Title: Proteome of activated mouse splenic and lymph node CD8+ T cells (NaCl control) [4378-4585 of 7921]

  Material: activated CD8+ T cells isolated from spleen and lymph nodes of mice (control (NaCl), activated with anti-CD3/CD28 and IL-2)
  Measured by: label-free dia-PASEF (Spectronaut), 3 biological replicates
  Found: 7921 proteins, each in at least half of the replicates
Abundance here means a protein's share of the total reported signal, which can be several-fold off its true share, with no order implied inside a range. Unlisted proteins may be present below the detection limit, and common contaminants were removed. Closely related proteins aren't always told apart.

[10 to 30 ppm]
  Abcb7 – Iron-sulfur clusters transporter ABCB7, mitochondrial [Q61102]
  Acad8 – Isobutyryl-CoA dehydrogenase, mitochondrial [Q9D7B6]
  Actr8 – Actin-related protein 8 [Q8R2S9]
  Adam10 – Disintegrin and metalloproteinase domain-containing protein 10 [O35598]
  Afg3l1 – Mitochondrial inner membrane m-AAA protease component AFG3L1 [Q920A7]
  Aldh3a2 – Aldehyde dehydrogenase family 3 member A2 [P47740]
  Alkbh3 – Alpha-ketoglutarate-dependent dioxygenase alkB homolog 3 [Q8K1E6]
  Alms1 – Centrosome-associated protein ALMS1 [Q8K4E0]
  Ankrd10 – Ankyrin repeat domain-containing protein 10 [Q99LW0]
  Ankrd28 – Serine/threonine-protein phosphatase 6 regulatory ankyrin repeat subunit A [Q505D1]
  Ankzf1 – tRNA endonuclease ANKZF1 [Q80UU1]
  Arfip2 – Arfaptin-2 [Q8K221]
  Arl2bp – ADP-ribosylation factor-like protein 2-binding protein [Q9D385]
  Atp2a3 – Sarcoplasmic/endoplasmic reticulum calcium ATPase 3 [Q64518]
  Atr – Serine/threonine-protein kinase ATR [E9QPK4]
  Aup1 – Lipid droplet-regulating VLDL assembly factor AUP1 [P70295]
  B1ARW8 – Uncharacterized protein C1orf122 homolog
  Bcl7a – B-cell CLL/lymphoma 7 protein family member A [Q9CXE2]
  Bcor – BCL-6 corepressor [Q8CGN4]
  Bhlhe40 – Class E basic helix-loop-helix protein 40 [O35185]
  Bloc1s2 – Biogenesis of lysosome-related organelles complex 1 subunit 2 [Q9CWG9]
  Bmi1 – Polycomb complex protein BMI-1 [P25916]
  Btg3 – Protein BTG3 [P50615]
  Casp8ap2 – CASP8-associated protein 2 [Q9WUF3]
  Cbr4 – 3-oxoacyl-[acyl-carrier-protein] reductase [Q91VT4]
  Ccdc93 – Coiled-coil domain-containing protein 93 [Q7TQK5]
  Ccnd2 – G1/S-specific cyclin-D2 [P30280]
  Ccndbp1 – Cyclin-D1-binding protein 1 [Q3TVC7]
  Ccnk – Cyclin-K [O88874]
  Ccp110 – Centriolar coiled-coil protein of 110 kDa [Q7TSH4]
  Ccz1 – Vacuolar fusion protein CCZ1 homolog [Q8C1Y8]
  Cdca7 – Cell division cycle-associated protein 7 [Q9D0M2]
  Cebpg – CCAAT/enhancer-binding protein gamma [P53568]
  Cenpk – Centromere protein K [Q9ESN5]
  Cep63 – Centrosomal protein of 63 kDa [Q3UPP8]
  Chd7 – Chromodomain-helicase-DNA-binding protein 7 [A2AJK6]
  Ciao2a – Cytosolic iron-sulfur assembly component 2A [Q9DCL2]
  Cit – Citron Rho-interacting kinase [P49025]
  Ckap2 – Cytoskeleton-associated protein 2 [Q3V1H1]
  Clasrp – CLK4-associating serine/arginine rich protein [Q8CFC7]
  Clec16a – Protein CLEC16A [Q80U30]
  Clptm1 – Putative lipid scramblase CLPTM1 [Q8VBZ3]
  Commd9 – COMM domain-containing protein 9 [Q8K2Q0]
  Cox11 – Cytochrome c oxidase assembly protein COX11, mitochondrial [Q6P8I6]
  Cox6a1 – Cytochrome c oxidase subunit 6A1, mitochondrial [P43024]
  Cul7 – Cullin-7 [Q8VE73]
  Dad1 – Dolichyl-diphosphooligosaccharide--protein glycosyltransferase subunit DAD1 [P61804]
  Dazap2 – DAZ-associated protein 2 [Q9DCP9]
  Dcaf15 – DDB1- and CUL4-associated factor 15 [Q6PFH3]
  Dennd4a – DENN/MADD domain-containing 4A [E9Q8V6]
  Des – Desmin [P31001]
  Dhrs7 – Dehydrogenase/reductase SDR family member 7 [Q9CXR1]
  Ehbp1l1 – EH domain-binding protein 1-like protein 1 [E9QP49]
  Eif4e3 – Eukaryotic translation initiation factor 4E type 3 [Q9DBB5]
  Enpp4 – Bis(5'-adenosyl)-triphosphatase enpp4 [Q8BTJ4]
  Ercc4 – DNA repair endonuclease XPF [Q9QZD4]
  Eri3 – ERI1 exoribonuclease 3 [Q8C460]
  Espl1 – Separin [P60330]
  Exoc1 – Exocyst complex component 1 [Q8R3S6]
  Fam118b – Protein FAM118B [Q8C569]
  Farp1 – FERM, ARHGEF and pleckstrin domain-containing protein 1 [F8VPU2]
  Fhip2a – FHF complex subunit HOOK interacting protein 2A [Q8CDM8]
  Fryl – FRY-like transcription coactivator [F8VQ05]
  Fth1 – Ferritin heavy chain [P09528]
  Gatc – Glutamyl-tRNA(Gln) amidotransferase subunit C, mitochondrial [Q8CBY0]
  Golph3l – Golgi phosphoprotein 3-like [Q8R088]
  Gon4l – GON-4-like protein [Q9DB00]
  Gpbp1 – Vasculin [Q6NXH3]
  Gstz1 – Maleylacetoacetate isomerase [Q9WVL0]
  Gtf2h4 – General transcription factor IIH subunit 4 [O70422]
  H6pd – GDH/6PGL endoplasmic bifunctional protein [Q8CFX1]
  Haus8 – HAUS augmin-like complex subunit 8 [Q99L00]
  Hcfc2 – Host cell factor 2 [Q9D968]
  Hexim2 – Protein HEXIM2 [Q3TVI4]
  Hlcs – Biotin--protein ligase [Q920N2]
  Hycc1 – Hyccin [Q6P9N1]
  Icos – Inducible T-cell costimulator [Q9WVS0]
  Ift172 – Intraflagellar transport protein 172 homolog [Q6VH22]
  Irgq – Immunity-related GTPase family Q protein [Q8VIM9]
  Kansl1 – KAT8 regulatory NSL complex subunit 1 [Q80TG1]
  Kansl3 – KAT8 regulatory NSL complex subunit 3 [A2RSY1]
  Kctd12 – BTB/POZ domain-containing protein KCTD12 [Q6WVG3]
  Kctd5 – BTB/POZ domain-containing protein KCTD5 [Q8VC57]
  Klf13 – Krueppel-like factor 13 [Q9JJZ6]
  Lancl2 – LanC-like protein 2 [Q9JJK2]
  Lin54 – Protein lin-54 homolog [Q571G4]
  Lmbrd1 – Lysosomal cobalamin transport escort protein LMBD1 [Q8K0B2]
  Lsm11 – U7 snRNA-associated Sm-like protein LSm11 [Q8BUV6]
  Lta – Lymphotoxin-alpha [P09225]
  Madd – MAP kinase-activating death domain protein [A2AGQ5]
  Maea – E3 ubiquitin-protein transferase MAEA [Q4VC33]
  Manba – Beta-mannosidase [A0A0R4J092]
  Mark3 – MAP/microtubule affinity-regulating kinase 3 [Q03141]
  Maskbp3 – Multiple ankyrin repeats single KH domain-binding protein 3 [F6RUI8]
  Mcu – Calcium uniporter protein, mitochondrial [Q3UMR5]
  Med28 – Mediator of RNA polymerase II transcription subunit 28 [Q920D3]
  Mgat1 – Alpha-1,3-mannosyl-glycoprotein 2-beta-N-acetylglucosaminyltransferase [P27808]
  Mgme1 – Mitochondrial genome maintenance exonuclease 1 [Q9CXC3]
  Mien1 – Migration and invasion enhancer 1 [Q9CQ86]
  Minpp1 – Multiple inositol polyphosphate phosphatase 1 [Q9Z2L6]
  Mmadhc – Cobalamin trafficking protein CblD [Q99LS1]
  Mmgt1 – ER membrane protein complex subunit 5 [Q8K273]
  Mrpl13 – Large ribosomal subunit protein uL13m [Q9D1P0]
  Mrpl47 – Large ribosomal subunit protein uL29m [Q8K2Y7]
  Msl1 – Male-specific lethal 1 homolog [Q6PDM1]
  Msl3 – MSL complex subunit 3 [Q9WVG9]
  Mtarc2 – Mitochondrial amidoxime reducing component 2 [Q922Q1]
  Mtmr12 – Myotubularin-related protein 12 [Q80TA6]
  Nabp1 – SOSS complex subunit B2 [Q8BGW5]
  Nadk2 – NAD kinase 2, mitochondrial [Q8C5H8]
  Nbeal2 – Neurobeachin-like protein 2 [Q6ZQA0]
  Ndufaf3 – NADH dehydrogenase [ubiquinone] 1 alpha subcomplex assembly factor 3 [Q9JKL4]
  Nek9 – Serine/threonine-protein kinase Nek9 [Q8K1R7]
  Nfrkb – Nuclear factor related to kappa-B-binding protein [Q6PIJ4]
  Ngrn – Neugrin [Q99KS2]
  Nmnat1 – Nicotinamide/nicotinic acid mononucleotide adenylyltransferase 1 [Q9EPA7]
  Nrn1 – Neuritin [Q8CFV4]
  Nt5e – 5'-nucleotidase [Q61503]
  Nudt7 – Peroxisomal coenzyme A diphosphatase NUDT7 [Q99P30]
  Orai1 – Calcium release-activated calcium channel protein 1 [Q8BWG9]
  Os9 – Protein OS-9 [Q8K2C7]
  Parp14 – Protein mono-ADP-ribosyltransferase PARP14 [Q2EMV9]
  Pcif1 – mRNA (2'-O-methyladenosine-N(6)-)-methyltransferase [P59114]
  Pdxp – Chronophin [P60487]
  Pea15 – Astrocytic phosphoprotein PEA-15 [Q62048]
  Pfkfb3 – 6-phosphofructo-2-kinase/fructose-2,6-biphosphatase 3 [A0A0A6YY64]
  Pggt1b – Geranylgeranyl transferase type-1 subunit beta [Q8BUY9]
  Pias4 – E3 SUMO-protein ligase PIAS4 [Q9JM05]
  Pigu – GPI-anchor transamidase component PIGU [Q8K358]
  Plekha5 – Pleckstrin homology domain-containing, family A member 5 [E9Q6H8]
  Pofut2 – GDP-fucose protein O-fucosyltransferase 2 [Q8VHI3]
  Polr2l – DNA-directed RNA polymerases I, II, and III subunit RPABC5 [P62876]
  Polr3g – DNA-directed RNA polymerase III subunit RPC7 [Q6NXY9]
  Pop7 – Ribonuclease P protein subunit p20 [Q9DCH2]
  Ppm1m – Protein phosphatase 1M [Q8BU27]
  Prdx4 – Peroxiredoxin-4 [O08807]
  Prkca – Protein kinase C [Q4VA93]
  Prmt9 – Protein arginine N-methyltransferase 9 [Q3U3W5]
  Proser1 – Proline and serine-rich protein 1 [Q5PRE5]
  Prxl2a – Peroxiredoxin-like 2A [Q9CYH2]
  Ptbp2 – Polypyrimidine tract-binding protein 2 [Q91Z31]
  Pvr – Ig-like domain-containing protein [Q8BVF6]
  Pyurf – Protein preY, mitochondrial [Q9D1C3]
  Q3TTL0 – Uncharacterized protein C3orf38 homolog
  Ranbp10 – Ran-binding protein 10 [Q6VN19]
  Recql4 – ATP-dependent DNA helicase Q4 [Q75NR7]
  Rhot2 – Mitochondrial Rho GTPase 2 [Q8JZN7]
  Rnf14 – E3 ubiquitin-protein ligase RNF14 [Q9JI90]
  Rnf31 – E3 ubiquitin-protein ligase RNF31 [Q924T7]
  Rpain – RPA-interacting protein [Q9CWY9]
  Rpap2 – Putative RNA polymerase II subunit B1 CTD phosphatase Rpap2 [Q8VC34]
  Rpp25l – Ribonuclease P protein subunit p25-like protein [Q99JH1]
  Rptor – Regulatory-associated protein of mTOR [Q8K4Q0]
  Rtn4ip1 – NAD(P)H oxidoreductase RTN4IP1, mitochondrial [Q924D0]
  Rufy1 – RUN and FYVE domain-containing protein 1 [Q8BIJ7]
  Rxra – Retinoic acid receptor RXR-alpha [P28700]
  Scyl3 – Protein-associating with the carboxyl-terminal domain of ezrin [Q9DBQ7]
  Selplg – P-selectin glycoprotein ligand 1 [Q62170]
  Senp1 – Sentrin-specific protease 1 [P59110]
  Sesn2 – Uncharacterized protein [Q3TDF4]
  Setdb1 – Histone-lysine N-methyltransferase SETDB1 [O88974]
  Sgo1 – Shugoshin 1 [Q9CXH7]
  Sh2b1 – SH2B adapter protein 1 [Q91ZM2]
  Sharpin – Sharpin [Q91WA6]
  Sil1 – Nucleotide exchange factor SIL1 [Q9EPK6]
  Slamf7 – SLAM family member 7 [Q8BHK6]
  Smg1 – Serine/threonine-protein kinase SMG1 [Q8BKX6]
  Specc1l – Cytospin-A [Q2KN98]
  Ss18 – Protein SSXT [Q62280]
  Ssbp3 – Single-stranded DNA-binding protein 3 [Q9D032]
  Stard5 – StAR-related lipid transfer protein 5 [Q9EPQ7]
  Sult1b1 – Sulfotransferase 1B1 [Q9QWG7]
  Suox – Sulfite oxidase, mitochondrial [Q8R086]
  Tada3 – Transcriptional adapter 3 [Q8R0L9]
  Taf3 – Transcription initiation factor TFIID subunit 3 [Q5HZG4]
  Tapbpl – Tapasin-related protein [Q8VD31]
  Tars2 – Threonine--tRNA ligase, mitochondrial [Q3UQ84]
  Tbc1d5 – TBC1 domain family member 5 [Q80XQ2]
  Tefm – Transcription elongation factor, mitochondrial [Q5SSK3]
  Thap12 – 52 kDa repressor of the inhibitor of the protein kinase [Q9CUX1]
  Timm22 – Mitochondrial import inner membrane translocase subunit Tim22 [Q9CQ85]
  Tlk1 – Serine/threonine-protein kinase tousled-like 1 [Q8C0V0]
  Tmed8 – Protein TMED8 [Q3UHI4]
  Tns1 – Tensin-1 [E9Q0S6]
  Top3b – DNA topoisomerase 3-beta-1 [Q9Z321]
  Trappc12 – Trafficking protein particle complex subunit 12 [Q8K2L8]
  Tsen54 – tRNA-splicing endonuclease subunit Sen54 [Q8C2A2]
  Tstd3 – Thiosulfate sulfurtransferase/rhodanese-like domain-containing protein 3 [Q9D0B5]
  Tti2 – TELO2-interacting protein 2 [Q8BGV4]
  Tubgcp4 – Gamma-tubulin complex component 4 [Q9D4F8]
  Ube4a – Ubiquitin conjugation factor E4 A [G3X9Y5]
  Uqcc4 – Ubiquinol-cytochrome c reductase complex assembly factor 4 [Q6RUT7]
  Usf1 – Upstream stimulatory factor 1 [Q61069]
  Vipas39 – Spermatogenesis-defective protein 39 homolog [Q8BGQ1]
  Vps51 – Vacuolar protein sorting-associated protein 51 homolog [Q3UVL4]
  Vps52 – Vacuolar protein sorting-associated protein 52 homolog [Q8C754]
  Vps72 – Vacuolar protein sorting-associated protein 72 homolog [Q62481]
  Vwa5a – von Willebrand factor A domain-containing protein 5A [Q99KC8]
  Vwa8 – von Willebrand factor A domain-containing protein 8 [Q8CC88]
  Washc5 – WASH complex subunit 5 [Q8C2E7]
  Wdr83 – WD repeat domain-containing protein 83 [Q9DAJ4]
  Zdhhc13 – Palmitoyltransferase ZDHHC13 [Q9CWU2]
  Zfc3h1 – Zinc finger, C3H1-type-containing [B2RT41]
  Zfp36l1 – mRNA decay activator protein ZFP36L1 [P23950]
  Zmym1 – Zinc finger, MYM domain-containing 1 [Q3TJB1]
  Znf346 – Zinc finger protein 346 [Q9R0B7]
  Znf592 – Zinc finger protein 592 [Q8BHZ4]
  Znrf2 – E3 ubiquitin-protein ligase ZNRF2 [Q71FD5]